## Rattus norvegicus Regulator of G-protein signaling 18 (Rgs18)

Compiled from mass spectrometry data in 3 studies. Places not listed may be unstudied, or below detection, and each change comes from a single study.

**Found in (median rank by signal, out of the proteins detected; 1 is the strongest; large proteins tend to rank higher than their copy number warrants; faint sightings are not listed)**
* blood  no. 600 of 1400 (1 study)
* spleen  no. 1300 of 2600 (1 study)

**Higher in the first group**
* lung tissue of rats | 3 h after oleic acid vs before treatment | 1.7-fold (n=3)